Title: Proximity partners of ADAR1 p110 in untreated human Flp-In T-REx 293 cells (BioID versus BirA-GFP)

ADAR1 edits adenosine to inosine in double-stranded RNA. Its constitutive p110 isoform sits mainly in the nucleus and nucleolus. Here a promiscuous biotin ligase (BirA*) was fused to ADAR1 p110 and expressed in human Flp-In T-REx 293 cells so that proteins near the bait become biotinylated, captured on streptavidin and identified by mass spectrometry. Cells expressing BirA-GFP served as the background control, and neither line was treated.

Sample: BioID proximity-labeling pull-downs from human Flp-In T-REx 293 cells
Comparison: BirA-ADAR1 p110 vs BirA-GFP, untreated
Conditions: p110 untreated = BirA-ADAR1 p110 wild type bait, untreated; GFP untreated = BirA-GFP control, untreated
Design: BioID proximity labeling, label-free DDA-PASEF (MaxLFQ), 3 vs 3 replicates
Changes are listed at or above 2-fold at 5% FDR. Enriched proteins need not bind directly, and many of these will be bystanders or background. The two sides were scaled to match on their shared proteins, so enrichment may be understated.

Of 439 proteins compared, 115 were enriched.

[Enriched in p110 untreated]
ILF3 – Interleukin enhancer-binding factor 3	27-fold, 3/3 agree, q=1e-06
MKI67 – Proliferation marker protein Ki-67	6.9-fold, 3/3 agree, q=3e-06
DHX9 – ATP-dependent RNA helicase A	6.7-fold, 3/3 agree, q=1e-06
SLC25A5 – ADP/ATP translocase 2	4.8-fold, 3/3 agree, q=1e-05
EXOSC10 – Exosome complex component 10	4.7-fold, 3/3 agree, q=1e-05
NCL – Nucleolin	4.7-fold, 3/3 agree, q=3e-06
NONO – Non-POU domain-containing octamer-binding protein	4.7-fold, 3/3 agree, q=2e-05
DDX21 – Nucleolar RNA helicase 2	4.3-fold, 3/3 agree, q=1e-05
HNRNPR – Heterogeneous nuclear ribonucleoprotein R	4.2-fold, 3/3 agree, q=7e-05
ATP2A2 – Sarcoplasmic/endoplasmic reticulum calcium ATPase 2	3.5-fold, 3/3 agree, q=6e-05
RSL1D1 – Ribosomal L1 domain-containing protein 1	3.3-fold, 3/3 agree, q=7e-05
STEEP1 – STING ER exit protein	3.3-fold, 3/3 agree, q=2e-05
TOP2A – DNA topoisomerase 2-alpha	3.2-fold, 3/3 agree, q=2e-05
DHX15 – ATP-dependent RNA helicase DHX15	3.1-fold, 3/3 agree, q=2e-05
TUBB – Tubulin beta chain	2.9-fold, 3/3 agree, q=0.0001
DDX39B – Spliceosome RNA helicase DDX39B	2.9-fold, 3/3 agree, q=0.0001
ACLY – ATP-citrate synthase	2.8-fold, 3/3 agree, q=4e-05
PFN1 – Profilin-1	2.8-fold, 3/3 agree, q=5e-05
HNRNPL – Heterogeneous nuclear ribonucleoprotein L	2.7-fold, 3/3 agree, q=7e-05
SUPT16H – FACT complex subunit SPT16	2.7-fold, 3/3 agree, q=2e-05
DDX5 – Probable ATP-dependent RNA helicase DDX5	2.7-fold, 3/3 agree, q=3e-05
RPS8 – Small ribosomal subunit protein eS8	2.6-fold, 3/3 agree, q=6e-05
PRMT1 – Protein arginine N-methyltransferase 1	2.6-fold, 3/3 agree, q=3e-05
SNRNP200 – U5 small nuclear ribonucleoprotein 200 kDa helicase	2.5-fold, 3/3 agree, q=8e-05
STAU1 – Double-stranded RNA-binding protein Staufen homolog 1	2.5-fold, 3/3 agree, q=3e-05
YLPM1 – YLP motif-containing protein 1	2.5-fold, 3/3 agree, q=6e-05
XRCC6 – X-ray repair cross-complementing protein 6	2.4-fold, 3/3 agree, q=0.0002
HNRNPU – Heterogeneous nuclear ribonucleoprotein U	2.4-fold, 3/3 agree, q=0.0002
PFAS – Phosphoribosylformylglycinamidine synthase	2.4-fold, 3/3 agree, q=8e-05
FASN – Fatty acid synthase	2.3-fold, 3/3 agree, q=0.0001
HNRNPA1 – Heterogeneous nuclear ribonucleoprotein A1	2.3-fold, 3/3 agree, q=0.0004
PARP1 – Poly [ADP-ribose] polymerase 1	2.2-fold, 3/3 agree, q=0.0001
CLTC – Clathrin heavy chain 1	2.2-fold, 3/3 agree, q=0.0001
DDX27 – Probable ATP-dependent RNA helicase DDX27	2.2-fold, 3/3 agree, q=0.0002
RAN – GTP-binding nuclear protein Ran	2.2-fold, 3/3 agree, q=0.0004
RANBP2 – E3 SUMO-protein ligase RanBP2	2.2-fold, 3/3 agree, q=0.0001
PRKDC – DNA-dependent protein kinase catalytic subunit	2.2-fold, 3/3 agree, q=0.0004
FTSJ3 – pre-rRNA 2'-O-ribose RNA methyltransferase FTSJ3	2.1-fold, 3/3 agree, q=0.0008
RPS6 – Small ribosomal subunit protein eS6	2.1-fold, 3/3 agree, q=0.0008
PKM – Pyruvate kinase PKM	2.1-fold, 3/3 agree, q=0.0001
RACK1 – Small ribosomal subunit protein RACK1	2.1-fold, 3/3 agree, q=0.0002
RPS11 – Small ribosomal subunit protein uS17	2.1-fold, 3/3 agree, q=0.002
RPL24 – Large ribosomal subunit protein eL24	2-fold, 3/3 agree, q=0.0003

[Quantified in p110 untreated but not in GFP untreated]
ADAR – Double-stranded RNA-specific adenosine deaminase	3/3 replicates
ESYT1 – Extended synaptotagmin-1	3/3 replicates
TRIR – Telomerase RNA component interacting RNase	3/3 replicates
KIF4A – Chromosome-associated kinesin KIF4A	3/3 replicates
DNTTIP2 – Deoxynucleotidyltransferase terminal-interacting protein 2	3/3 replicates
NOL11 – Nucleolar protein 11	3/3 replicates
UTP20 – Small subunit processome component 20 homolog	3/3 replicates
STRBP – Spermatid perinuclear RNA-binding protein	3/3 replicates
NKRF – NF-kappa-B-repressing factor	3/3 replicates
ZNF346 – Zinc finger protein 346	3/3 replicates
PRPF8 – Pre-mRNA-processing-splicing factor 8	3/3 replicates
FBL – rRNA 2'-O-methyltransferase fibrillarin	3/3 replicates
XRN2 – 5'-3' exoribonuclease 2	3/3 replicates
BUB3 – Mitotic checkpoint protein BUB3	3/3 replicates
PARG – Poly(ADP-ribose) glycohydrolase	3/3 replicates
STT3A – Dolichyl-diphosphooligosaccharide--protein glycosyltransferase subunit STT3A	3/3 replicates
POP1 – Ribonucleases P/MRP protein subunit POP1	3/3 replicates
MYBBP1A – Myb-binding protein 1A	3/3 replicates
NAT10 – RNA cytidine acetyltransferase	3/3 replicates
DHX30 – ATP-dependent RNA helicase DHX30	3/3 replicates
SRFBP1 – Serum response factor-binding protein 1	3/3 replicates
HEATR1 – HEAT repeat-containing protein 1	3/3 replicates
EXOSC9 – Exosome complex component RRP45	3/3 replicates
HNRNPA3 – Heterogeneous nuclear ribonucleoprotein A3	3/3 replicates
SLC25A6 – ADP/ATP translocase 3	3/3 replicates
ESF1 – ESF1 homolog	3/3 replicates
HACD3 – Very-long-chain (3R)-3-hydroxyacyl-CoA dehydratase 3	3/3 replicates
PES1 – Pescadillo homolog	3/3 replicates
CRNKL1 – Crooked neck-like protein 1	3/3 replicates
RPS9 – Small ribosomal subunit protein uS4	3/3 replicates
SDAD1 – Protein SDA1 homolog	3/3 replicates
HUWE1 – E3 ubiquitin-protein ligase HUWE1	3/3 replicates
GTF2F2 – General transcription factor IIF subunit 2	3/3 replicates
MSH6 – DNA mismatch repair protein Msh6	3/3 replicates
PRMT5 – Protein arginine N-methyltransferase 5	3/3 replicates
NARS1 – Asparagine--tRNA ligase, cytoplasmic	3/3 replicates
ACOT7 – Cytosolic acyl coenzyme A thioester hydrolase	3/3 replicates
GNAI3 – Guanine nucleotide-binding protein G(i) subunit alpha-3	3/3 replicates
HNRNPUL1 – Heterogeneous nuclear ribonucleoprotein U-like protein 1	3/3 replicates
TFIP11 – Tuftelin-interacting protein 11	3/3 replicates
TOP2B – DNA topoisomerase 2-beta	3/3 replicates
NOL8 – Nucleolar protein 8	3/3 replicates
RPS27L – Ribosomal protein eS27-like	3/3 replicates
NVL – Nuclear valosin-containing protein-like	3/3 replicates
CAD – Multifunctional protein CAD	3/3 replicates
SLU7 – Pre-mRNA-splicing factor SLU7	3/3 replicates
SMAP – Small acidic protein	3/3 replicates
STAU2 – Double-stranded RNA-binding protein Staufen homolog 2	3/3 replicates
NUP205 – Nuclear pore complex protein Nup205	3/3 replicates
MCM5 – DNA replication licensing factor MCM5	3/3 replicates
MCM3 – DNA replication licensing factor MCM3	3/3 replicates
EIF4H – Eukaryotic translation initiation factor 4H	3/3 replicates
WDR36 – WD repeat-containing protein 36	3/3 replicates
RPL9 – Large ribosomal subunit protein uL6	3/3 replicates
PSME3 – Proteasome activator complex subunit 3	3/3 replicates
PHF10 – PHD finger protein 10	3/3 replicates
SUB1 – Activated RNA polymerase II transcriptional coactivator p15	3/3 replicates
PRDX4 – Peroxiredoxin-4	3/3 replicates
NACA – Nascent polypeptide-associated complex subunit alpha, muscle-specific form	3/3 replicates
CCT7 – T-complex protein 1 subunit eta	3/3 replicates
BMS1 – Ribosome biogenesis protein BMS1 homolog	3/3 replicates
LAS1L – Ribosomal biogenesis protein LAS1L	3/3 replicates
RRS1 – Ribosome biogenesis regulatory protein homolog	3/3 replicates
TRMT1L – tRNA (guanine(27)-N(2))-dimethyltransferase	3/3 replicates
KIF23 – Kinesin-like protein KIF23	3/3 replicates
SDCBP – Syntenin-1	3/3 replicates
PRCC – Proline-rich protein PRCC	3/3 replicates
NCBP3 – Nuclear cap-binding protein subunit 3	3/3 replicates
PAK1IP1 – p21-activated protein kinase-interacting protein 1	3/3 replicates
DNMT1 – DNA (cytosine-5)-methyltransferase 1	3/3 replicates
TECR – Very-long-chain enoyl-CoA reductase	3/3 replicates
DICER1 – Endoribonuclease Dicer	3/3 replicates

Many of the enriched proteins work in the nucleolus or in ribosome biogenesis, including nucleolin, DDX21, RSL1D1, fibrillarin, UTP20 and NOL11, which fits the nucleolar location of p110. The double-stranded RNA-binding protein ILF3 (NF90), a known ADAR1 partner, shows the largest fold enrichment among proteins detected in both lines. BioID reports proteins that were near the bait, not necessarily ones that bind it directly.